## Haloferax volcanii atpD1 (A-type ATP synthase subunit D) [HVO_0319]

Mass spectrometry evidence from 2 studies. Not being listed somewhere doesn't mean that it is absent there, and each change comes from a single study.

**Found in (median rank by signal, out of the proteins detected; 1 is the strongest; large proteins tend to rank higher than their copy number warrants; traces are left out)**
- cultured cells  no. 420 of 2200 (1 study)

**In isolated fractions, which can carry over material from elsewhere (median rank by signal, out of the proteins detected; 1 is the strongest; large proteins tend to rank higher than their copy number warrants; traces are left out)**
- cultured cells, membranes  no. 430 of 2200 (1 study)
- cultured cells, soluble fraction  no. 540 of 2200 (1 study)